Danio rerio htatip2, HIV-1 Tat interactive protein 2

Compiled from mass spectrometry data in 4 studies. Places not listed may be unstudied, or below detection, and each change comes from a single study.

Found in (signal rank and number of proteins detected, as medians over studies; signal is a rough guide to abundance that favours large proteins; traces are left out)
  sperm; #1300 of 4700 (1 study)
  larval trunk; #2700 of 5700 (1 study)
  PAC2 cells; #3500 of 6400 (1 study)
  ventricle; #3300 of 5000 (1 study)
  atrium; #3600 of 5300 (1 study)